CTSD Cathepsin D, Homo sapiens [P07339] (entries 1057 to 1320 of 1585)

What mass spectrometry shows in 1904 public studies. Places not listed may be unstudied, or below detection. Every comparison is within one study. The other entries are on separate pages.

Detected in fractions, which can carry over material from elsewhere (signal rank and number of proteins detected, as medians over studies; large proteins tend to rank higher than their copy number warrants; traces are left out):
frontal cortex, aggregate-depleted supernatant; #140 of 1500 (1 study)
Caco-2 cells, extracellular vesicles; #140 of 1700 (1 study)
SK-N-AS cells, plasma membrane; #230 of 4400 (1 study)
cerebrospinal fluid, depleted of abundant proteins; #97 of 750 (3 studies, 87 to 100)
ASC52telo cells, extracellular vesicles; #220 of 3700 (1 study)
K562 cells, SMA-resistant membranes; #95 of 710 (1 study)
K562 cells, mitochondria soluble fraction; #170 of 2200 (1 study)
U937 cells, culture medium; #170 of 2100 (1 study)
LNCaP cells, extracellular vesicles; #230 of 3800 (1 study)
liver, mitochondria; #82 of 480 (1 study)
spinal cord, synaptoneurosomes; #280 of 5500 (1 study)
PC-3 cells, extracellular vesicles; #180 of 2100 (2 studies, 120 to 230)
angular gyrus, sarkosyl-insoluble fraction; #330 of 7500 (1 study)
cerebrospinal fluid, extracellular vesicles; #140 of 1300 (1 study)
SW1573 cells, culture medium; #120 of 970 (1 study)
HCT116 cells, membranes; #240 of 3800 (1 study)
liver, RIPA-insoluble fraction; #160 of 1600 (1 study)
hippocampus, lysis buffer extract; #270 of 4300 (1 study)
atherosclerotic plaque, culture medium; #90 of 470 (1 study)
HEK293T cells, culture medium; #160 of 1600 (1 study)
1411H cells, culture medium; #130 of 990 (1 study)
prostate cancer cells, culture medium; #250 of 3600 (2 studies, 190 to 320)
bone marrow mesenchymal stem cells, culture medium; #120 of 760 (2 studies, 120 to 130)
BJ fibroblasts, protein aggregates; #170 of 1500 (1 study)
pancreatic cancer cell lines, cell surface; #270 of 3600 (1 study)
aorta, heparin cation exchange peak; #200 of 1900 (1 study)
BxPC-3 cells, extracellular vesicles; #280 of 3600 (2 studies, 110 to 440)
blood vessel organoids, secretome; #100 of 510 (1 study)
stromal vascular fraction, extracellular vesicles; #91 of 390 (1 study)
brain, extracellular vesicles; #230 of 2400 (2 studies, 200 to 260)
HEK293F cells, cytoplasm; #360 of 5700 (1 study)
skin, cellular extract; #180 of 1500 (1 study)
amniotic mesenchymal stem cells, culture medium; #150 of 970 (1 study)
RPE1 cells, DNA-protein cross-links; #220 of 2200 (1 study)
THP-1 cells, culture medium; #210 of 2000 (1 study)
cerebrospinal fluid, bead-enriched fraction; #140 of 880 (1 study)
HUVEC, culture medium; #270 of 3100 (1 study)
brain, sarkosyl-insoluble fraction; #240 of 2500 (1 study)
lung cancer cell lines, culture medium; #310 of 4100 (1 study)
BxPC-3 cells, extracellular vesicles (Homo sapiens with Rattus norvegicus); #150 of 960 (1 study)
breast adipose tissue, extracellular vesicles; #230 of 2300 (1 study)
NGP cells, plasma membrane; #370 of 5500 (1 study)
HBEC34-KT cells, culture medium; #180 of 1400 (1 study)
cingulate gyrus, sarkosyl-insoluble fraction; #160 of 1100 (1 study)
cancer-associated fibroblasts, culture medium; #320 of 4100 (1 study)
aorta, anion exchange late peak; #170 of 1200 (1 study)
MRC-5 cells, membranes; #210 of 1800 (2 studies, 94 to 330)
mesenchymal stromal cells, extracellular vesicles; #230 of 2200 (1 study)
DOK cells, migrasomes; #240 of 2300 (1 study)
SW480 cells, extracellular vesicles; #230 of 2000 (1 study)
HEK293 cells, soluble fraction; #340 of 4300 (1 study)
white matter, extracellular vesicles; #310 of 3500 (1 study)
brain white matter, myelin; #350 of 4600 (1 study)
aorta, whole extract; #180 of 1200 (1 study)
adipose-derived mesenchymal stromal cells, culture medium; #160 of 880 (3 studies, 48 to 250)
DiFi cells, extracellular nanoparticles; #190 of 1300 (1 study)
NCI-H2081 cells, culture medium; #200 of 1400 (1 study)
SK-BR-3 cells, membranes; #270 of 2500 (1 study)
bone marrow mesenchymal stromal cells, culture medium; #240 of 1900 (1 study)
blood serum, depleted of abundant proteins; #180 of 1100 (3 studies, 170 to 290)
brain, total lysate; #180 of 1100 (1 study)
frontal cortex, high-speed pellet; #190 of 1100 (1 study)
HEK293 cells, culture medium; #200 of 1300 (1 study)
MOLM-13 cells, mitochondria; #260 of 2100 (1 study)
umbilical vein endothelial cells, mitochondria; #310 of 2900 (1 study)
cerebral cortex, microvessels; #450 of 6100 (1 study)
salivary pellicle, 3-min pellicle; #120 of 440 (1 study)
iPSC-derived astrocytes, culture medium; #330 of 3100 (1 study)
primary NK cells, extracellular vesicles; #250 of 1700 (1 study)
pancreatic cancer stem cells, culture medium; #230 of 1400 (1 study)
NCCIT cells, membranes; #350 of 3400 (1 study)
SHEP21N cells, membranes; #350 of 3200 (1 study)
NLF cells, plasma membrane; #410 of 4300 (1 study)
MIHA cells, extracellular vesicles; #260 of 1800 (1 study)
LoVo cells, extracellular vesicles; #280 of 2000 (1 study)
U2OS cells, mitochondria; #290 of 2100 (1 study)
cerebral cortex, sarkosyl-insoluble fraction; #280 of 1800 (1 study)
HEK293 cells, mitochondria; #380 of 3400 (5 studies, 200 to 760)
monocyte-derived macrophages, culture medium; #200 of 930 (1 study)
dermis, salt-extractable matrix; #170 of 640 (1 study)
stem cells from human exfoliated deciduous teeth, culture medium; #300 of 2100 (1 study)
HEK293T cells, SEC61b-positive ER membrane vesicles; #280 of 1700 (1 study)
kidney organoids, cellular fraction; #430 of 4100 (1 study)
PANC-1 cells, extracellular vesicles; #340 of 2500 (1 study)
NBL-S cells, plasma membrane; #470 of 4800 (1 study)
Brodmann area 39 cortex, sarkosyl-insoluble fraction; #240 of 1200 (1 study)
omentum, extracellular matrix; #190 of 730 (1 study)
aorta, anion exchange early peak; #240 of 1200 (1 study)
glioblastoma cells, culture medium; #340 of 2300 (2 studies, 140 to 530)
bone marrow, extracellular vesicles; #220 of 950 (1 study)
NCI-H358 cells in decellularized lung scaffold, extracellular matrix extract (Homo sapiens with Rattus norvegicus); #380 of 3000 (1 study)
COLO 205 cells, extracellular vesicles; #330 of 2100 (1 study)
HEK293T cells, microsomes; #530 of 5600 (1 study)
pancreatic cancer cell lines, nucleus; #380 of 2800 (1 study)
aortic valve, core matrisome extract; #200 of 740 (1 study)
primary hepatocytes, culture medium; #210 of 870 (1 study)
brain microvessels, microvessels; #300 of 1600 (1 study)
platelets, secretome; #340 of 1900 (1 study)
HS-5 cells, culture medium; #340 of 1900 (1 study)
SiHa cells, cytoplasm; #360 of 2200 (1 study)
HCT116 cells, cytoplasm; #420 of 3000 (2 studies, 340 to 520)
fibroblasts, culture medium; #240 of 970 (2 studies, 160 to 330)
blood plasma, depleted of abundant proteins; #250 of 1000 (11 studies, middle half 190 to 320)
prefrontal cortex, large extracellular vesicles; #260 of 1100 (1 study)
kidney organoids, extracellular matrix; #480 of 3500 (1 study)
Man-13 embryonic stem cells, culture medium; #390 of 2300 (1 study)
cerebral cortex, synaptosomes; #240 of 840 (1 study)
MDA-MB-231 cells, sheddome supernatant; #370 of 2100 (1 study)
C-33 A cells, cytoplasm; #400 of 2300 (1 study)
HIPEC cells, extracellular vesicles; #400 of 2200 (1 study)
appendix, lysosome-enriched fraction; #390 of 2100 (1 study)
HAP1 cells, mitochondria; #450 of 2700 (1 study)
HCT116 cells, culture medium; #420 of 2400 (2 studies, 320 to 530)
virions (Zaire ebolavirus with Homo sapiens); #500 of 3300 (1 study)
HEK293T cells, mitochondria; #460 of 2800 (2 studies, 310 to 620)
adipocytes, extracellular vesicles; #270 of 920 (1 study)
brain microvascular endothelial cells, culture medium; #370 of 1700 (1 study)
myoblasts, membranes; #490 of 3000 (1 study)
amniotic fluid, extracellular vesicles; #520 of 3400 (3 studies, 250 to 740)
16HBE14o- cells, microvesicles; #560 of 3800 (1 study)
K562 cells, mitochondria; #510 of 3100 (1 study)
dental pulp stem cells, culture medium; #430 of 2300 (1 study)
HL-60 cells, SMA-resistant membranes; #340 of 1400 (1 study)
breast cancer bone metastatic cells, Dact1 condensates; #300 of 1100 (1 study)
iPSC-derived cortical neurons, insoluble fraction; #530 of 3200 (1 study)
stomach, ultrafiltrate below 10 kDa; #380 of 1700 (1 study)
Huh7 cells, cytoplasm; #710 of 5700 (1 study)
plasma cells, cell surface; #570 of 3500 (1 study)
blood plasma, extracellular vesicles; #470 of 2300 (2 studies, 390 to 540)
fibroblasts, mitochondria; #470 of 2300 (1 study)
H1703 cells, culture medium; #320 of 1100 (1 study)
myeloma plasma cells, cell surface; #440 of 2000 (1 study)
BEAS-2B cells, nucleus; #600 of 3600 (1 study)
KG-1a cells, SMA-resistant membranes; #520 of 2700 (1 study)
MIA PaCa-2 cells, soluble fraction; #460 of 2000 (1 study)
IMR-5 cells, plasma membrane; #690 of 4500 (1 study)
iPSC-derived astrocytes, extracellular vesicles (Homo sapiens with JC polyomavirus); #630 of 3600 (1 study)
iPSC-derived motor neurons, synaptosomes; #600 of 3300 (1 study)
frontal cortex, sarkosyl-insoluble fraction; #480 of 2100 (1 study)
H1299 cells, nuclear inclusions; #620 of 3300 (1 study)
pancreatic stellate cells, culture medium; #490 of 2100 (1 study)
P493-6 cells, membranes; #580 of 2700 (1 study)
iPSC-derived cardiomyocytes, culture medium; #440 of 1500 (1 study)
HIPEC cells, extracellular vesicles (Homo sapiens with Human betaherpesvirus 5); #550 of 2300 (1 study)
SH-SY5Y cells, cell surface; #560 of 2300 (1 study)
brain microvascular endothelial cells, extracellular vesicles; #550 of 2200 (2 studies, 300 to 800)
U2OS cells, mitochondria-enriched membranes; #730 of 3900 (1 study)
breast fibroblasts, extracellular vesicles; #510 of 1900 (1 study)
fetal cortex cerebroids, cellular CHAPS-soluble fraction; #620 of 2700 (1 study)
HEK293 cells, nucleoplasm; #750 of 4000 (1 study)
virions (Human betaherpesvirus 5 with Homo sapiens); #650 of 2800 (1 study)
fibroblasts, mitochondria-enriched membranes; #690 of 3100 (1 study)
MDA-MB-231 cells, mitochondria; #590 of 2100 (1 study)
RPE1 cells, chromatin; #880 of 4600 (1 study)
iPSC-derived astrocytes, extracellular vesicles; #790 of 3600 (1 study)
fetal cortex cerebroids, soluble ECM fraction; #700 of 2800 (1 study)
neuroblastoma xenograft, plasma membrane; #890 of 4300 (1 study)
apoptotic bodies, extracellular vesicles; #650 of 2200 (1 study)
ascites, extracellular vesicles; #770 of 2900 (1 study)
umbilical vein endothelial cells, mitochondria (Homo sapiens with Acinetobacter baumannii); #720 of 2600 (1 study)
foreskin fibroblasts, nucleus; #1000 of 4500 (1 study)
rhabdomyosarcoma cells, membranes; #1000 of 4500 (1 study)
iPSC-derived cardiac fibroblast matrix, decellularized extracellular matrix; #1300 of 5700 (1 study)
HEK293T cells, REEP5-positive ER membrane vesicles; #1000 of 3700 (1 study)
Jurkat cells, extracellular vesicles; #1200 of 4600 (1 study)
16HBE14o- cells, microvesicles (Homo sapiens with Mycobacteroides abscessus); #1200 of 4500 (1 study)
K562 cells, NP-40-soluble fraction; #1600 of 5400 (1 study)

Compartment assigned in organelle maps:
lysosome; U2OS cells, Flp-In 293 cells, MRC-5 cells, fibroblasts, HFFF2 cells, liver, HEK293 cells, SGBS preadipocytes, CFBE41o- cells

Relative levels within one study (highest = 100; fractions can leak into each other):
hCMEC/D3 cells crude membranes 100, hCMEC/D3 cells plasma membrane 68, HBMEC/ciB cells crude membranes 66, HBMEC/ciB cells plasma membrane 45
MCF7 cells 100, SK-BR-3 cells 76, LCC2 cells 53, HCC70 cells 46, down to BT-549 cells 33
HCC1419 cells 100, MCF7 cells 69, T47D cells 66, HCC38 cells 28, down to SUM149PT cells 21
SUM185PE cells 100, HCC2157 cells 84, MDA-MB-231 cells 82, HCC1937 cells 63, down to BT-549 cells 30
cortical neurons 100, induced pluripotent stem cells 54, neural progenitor cells 22
Kupffer cells 100, hepatocytes 94, hepatic stellate cells 22, liver sinusoidal endothelial cells 9
foreskin fibroblasts 100, embryoid bodies 60, induced pluripotent stem cells 55
HT-29 cells 100, induced pluripotent stem cells 65, RKO cells 38
embryoid bodies 100, foreskin fibroblasts 52, embryonic stem cells 51
Caki-1 cells 100, A-498 cells 84, Caki-2 cells 70, ACHN cells 64, down to ECRF24 cells 34
SUP-B15 cells cell surface 100, TOM-1 cells cell surface 90, BV-173 cells cell surface 73, RS4;11 cells cell surface 68, down to EBV B lymphoblastoid cells cell surface 15
U-937 cells 100, PL-21 cells 39, KG-1a cells 32, Mono-Mac-6 cells 25, down to SET-2 cells 5
SK-MEL-1 cells 100, SK-MEL-3 cells 77, G-361 cells 29, RPMI-7951 cells 15, down to A375 cells 3
TALL-104 cells 100, Kasumi-10 cells 64, MOLT-16 cells 31, TMD5 cells 26, down to MHH-CALL-3 cells 7
ZR-75 cells extracellular vesicles 100, MDA-MB-231 cells extracellular vesicles 24, MCF7 cells extracellular vesicles 17, MDA-MB-453 cells extracellular vesicles 7
SU.86.86 cells 100, KYSE-270 cells 58, TT cells 58, COR-L24 cells 28
Hs 766T cells 100, PL45 cells 56, AsPC-1 cells 50, MIA PaCa-2 cells 29
SK-BR-3 cells membranes 100, Caco-2 cells membranes 16, PNT2 cells membranes 13
NUGC cells 100, HFE cells 56, MKN cells 28
fractions of trophectoderm stem cells: whole 100, nanovesicles 41, extracellular vesicles 19
CAL-33 cells 100, SK-N-AS cells 50, Jurkat cells 39, HEK293T cells 23
SNU-387 cells 100, HuH-6 cells 45, Hep3B cells 40, PLC/PRF/5 cells 27, down to PH5CH hepatocytes 14
MCF7 cells 100, SK-MEL-2 cells 93, NCI-H1975 cells 47, BLM cells 33, down to K562 cells 14
colorectal cancer cell lines culture medium 100, pancreatic cancer cell lines culture medium 80, cancer-associated fibroblasts culture medium 47, lung cancer cell lines culture medium 45
HPAC cells 100, PANC-1 cells 49, SW1990 cells 31, Panc 10.05 cells 30, down to MIA PaCa-2 cells 13
HepG2 cells 100, GAMG cells 86, A549 cells 58, MCF7 cells 52, down to K562 cells 7
SNU-387 cells 100, Huh-6 cells 45, Hep3B cells 40, PLC/PRF/5 cells 27, down to PH5CH cells 14
NCI-H1975 cells culture medium 100, NCI-H1437 cells culture medium 63, NCI-H23 cells culture medium 12
SH-SY5Y cells 100, NLF cells 51, NBL-S cells 48
GIN28 cells membranes 100, GIN8 cells membranes 78, GIN31 cells membranes 77, astrocytes membranes 23
PANC-1 cells 100, PANC-1 and stellate cell co-culture 83, pancreatic stellate cells 33
SK-OV-3 cells 100, OVSAHO cells 59, CaOV3 cells 54, NIH:OVCAR-3 cells 32, down to A2780 cells 9
bone marrow reticulocytes 100
fractions of DiFi cells: heavy extracellular vesicles 100, non-vesicular fraction 80, extracellular vesicles 17
T47D cells mitochondria 100, MDA-MB-231 cells mitochondria 7, MCF-12F cells mitochondria 1
NOMO-1 cells 100, MOLM-16 cells 19, K562 cells 12
MDA-MB-231 cells 100, MCF10A cells 82, BT-549 cells 7
fractions of HEK293T cells: REEP5-positive ER membrane vesicles 100, microsomes 54, whole 38
fractions of MDA-MB-231 cells: blebbisomes 100, large extracellular vesicles 79, motile vesicles 62, small extracellular vesicles 25

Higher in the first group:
6 Gy irradiation (48 h) vs untreated, in PBRM1 knockout cells, in human 1BR3-hTERT immortalized fibroblasts: 2-fold (n=2)
long-term zinc treatment vs untreated, in human 22Rv1 prostate cancer cells: 2.4-fold (n=3)
RTCB knockout vs non-targeting control, both pre-treated with interferon alpha, in human A549 lung adenocarcinoma cells pre-treated with interferon alpha: 1.7-fold (n=4)
bleomycin (60 ug/mL, 72 h) vs DMSO control, in human A549 lung adenocarcinoma cells: 1.8-fold (n=5)
dexamethasone (1 µM, 48 h) vs untreated, in human A549 lung adenocarcinoma cells: 1.6-fold (n=4)
doxycycline-induced EWSR1-FLI1 knockdown vs untreated, in human A673 Ewing sarcoma cells with doxycycline-inducible EWSR1-FLI1 shRNA: 1.6-fold (n=3)
about 31-33 weeks vs about 20 weeks of gestation, in albumin-depleted amniotic fluid from pregnant women: 1.6-fold (n=7)
about 31-33 weeks vs about 26 weeks of gestation, in albumin-depleted amniotic fluid from pregnant women: 1.4-fold (n=7)
myelomeningocele vs healthy fetuses, in amniotic fluid supernatant from human fetal pregnancies: 1.5-fold (n=18)
term vs second trimester gestation, in extracellular vesicles isolated from human amniotic fluid: 2.3-fold (n=6)
osteogenic induction for 14 days vs growth medium (day 0), mock control cells, in human ASC/TERT1 adipose-derived mesenchymal stem cells carrying an empty vector: 2.5-fold (n=3)
osteogenic induction for 14 days vs growth medium (day 0), control shRNA cells, in human ASC/TERT1 adipose-derived mesenchymal stem cells carrying a control shRNA vector: 2.5-fold (n=3)
24 h after induction vs uninduced, both DMSO vehicle, in chromatin fraction of human BLaER1 cells: 4.2-fold (n=3)
ML-792 (SUMOi) vs DMSO, 24 h after induction, in chromatin fraction of human BLaER1 cells: 2.3-fold (n=3)
leukocyte adhesion deficiency vs healthy, in purified blood neutrophil granulocytes from humans: 2.3-fold (n=3)
biliary atresia vs healthy controls, in blood plasma of infants: 3-fold (n=9)
gastric carcinoma after surgery vs healthy controls, in low molecular weight protein fraction of human serum: 2.4-fold (n=13)
triple-negative breast tumor vs matched adjacent non-tumor tissue, in surgically resected breast tissue from patients with triple-negative breast cancer: 1.5-fold (n=9)
20 µM E2 vs untreated, in human BT474 breast cancer cells: 1.5-fold (n=4)
hESC-macrophage engraftment vs no macrophages, day 3, in engineered cardiac microtissues from human embryonic stem cell-derived cardiomyocytes and fibroblasts: 4-fold (n=7)
hESC-macrophage engraftment vs no macrophages, day 14, in engineered cardiac microtissues from human embryonic stem cell-derived cardiomyocytes and fibroblasts: 3.6-fold (n=9)
tazemetostat vs DMSO, wild-type HIV-1 infection, in human CD4+ T cells infected in vitro with wild-type HIV-1: 2.1-fold (n=6)
TWS119 (7 µmol/L) vs DMSO, in chronically stimulated human primary CD8+ T cells expanded in culture: 3.2-fold (n=3)
96 h after BCR stimulation vs before stimulation, in primary chronic lymphocytic leukemia B cells from peripheral blood of patients, cultured ex vivo: 2.1-fold (n=6)
differentiated cells vs stem cells, in differentiated epithelial cells of human colon organoids grown in vitro vs stem cells of human colon organoids grown in vitro: 1.9-fold (n=3)
wild-type anastellin (30 µM, 24 h) vs untreated, in conditioned basal media from primary human coronary artery smooth muscle cells: 1.5-fold (n=3)
neurons vs neural progenitor cells, in cortical neurons differentiated from human induced pluripotent stem cells vs neural progenitor cells differentiated from human induced pluripotent stem cells: 4.2-fold (n=6)
cortical organoids (IDMA medium) vs undifferentiated iPSCs, in 10-week cortical organoids differentiated from human induced pluripotent stem cells vs human induced pluripotent stem cells (UCLiOO017-A-1 line): 1.7-fold (n=3)
cortical organoids (BrainPhys medium) vs undifferentiated iPSCs, in 10-week cortical organoids differentiated from human induced pluripotent stem cells vs human induced pluripotent stem cells (UCLiOO017-A-1 line): 2.6-fold (n=3)
Torin plus ATR inhibitor vs Torin alone, in cultured human cells (FamC set): 1.5-fold (n=4)
Torin plus ATR inhibitor vs Torin alone, in cultured human cells (FamB set): 1.5-fold (n=4)
FBL knockdown vs scrambled control, 96 h, in cultured human cells: 1.6-fold (n=3)
STM METTL3 inhibitor vs DMSO, in secreted proteins in conditioned medium of cultured human cells: 1.4-fold (n=4)
STM METTL3 inhibitor vs DMSO, in cultured human cells: 1.6-fold (n=4)
conversion into adipocyte-like cells vs non-converted fibroblasts, in normal human dermal fibroblasts cultured in vitro: 1.9-fold (n=6)
14 days of differentiation (PBS) vs undifferentiated, in human neural stem cells differentiated in culture for 14 days vs human neural stem cells in culture: 1.5-fold (n=3)
60 days of differentiation vs undifferentiated stem cells, in human neocortex-derived neuroepithelial stem cell cultures: 2.4-fold (n=3)
90 days of differentiation vs undifferentiated stem cells, in human neocortex-derived neuroepithelial stem cell cultures: 1.9-fold (n=3)
120 days of differentiation vs undifferentiated stem cells, in human neocortex-derived neuroepithelial stem cell cultures: 3.7-fold (n=2)
TXNIP knockout vs non-targeting control, in serum-free conditioned medium (secretome) of human DLD1 colorectal cancer cells: 1.9-fold (n=3)
embryoid body differentiation vs undifferentiated stem cells, in embryoid bodies differentiated from human HS980 embryonic stem cells vs human HS980 embryonic stem cells: 1.9-fold (n=3)
active eosinophilic esophagitis vs controls without active disease, in esophageal biopsies from people: 2.3-fold (n=15)
Barrett's esophagus vs normal esophagus, in esophageal biopsies from humans: 1.8-fold (n=5)
eosinophilic esophagitis vs healthy control, in esophageal epithelial biopsies from adults: 2.4-fold (n=10)
doxycycline-induced EWSR1-FLI1 knockdown vs untreated, in human EW-22 Ewing sarcoma cells with doxycycline-inducible EWSR1-FLI1 shRNA: 1.6-fold (n=3)
YRDC knockdown vs control knockdown, both in high threonine medium, in human GSC456 glioblastoma stem cells: 1.5-fold (n=4)
USP18 knockout vs wild type, both treated with IFN, in human HAP1 cells: 1.5-fold (n=3)
gefitinib-resistant HCC827/GR vs parental HCC827, in human HCC827 lung adenocarcinoma cells: 5.6-fold (n=3)
auranofin vs untreated control, in human HCT116 colorectal carcinoma cells: 1.7-fold (n=3)
auxin-induced UPF1 depletion (24 h) vs DMSO, in human HCT116 cells with auxin-inducible degron-tagged UPF1: 1.6-fold (n=4)
GTPBP8 knockout vs wild type, in mitochondria isolated from human HEK293 cells: 2.5-fold (n=3)
ATPAF1, ATPAF2 and FMC1 triple knockout vs wild type, in mitoplasts from human HEK293 cells: 1.5-fold (n=2)
chronic heat stress 39 °C for 1 day vs 37 °C, wild type, in human HEK293T cells: 1.6-fold (n=3)
chronic heat stress 39 °C for 4 days vs 37 °C, wild type, in human HEK293T cells: 1.9-fold (n=3)
chronic heat stress 39 °C for 4 days vs 37 °C, Hsp90α knockout, in human HEK293T cells: 1.6-fold (n=3)
chronic heat stress 39 °C for 4 days vs 37 °C, Hsp90β knockout, in human HEK293T cells: 1.7-fold (n=3)
TSPAN3 overexpression vs CD63 overexpression, in extracellular vesicles from human HEK-293T cells: 1.6-fold (n=3)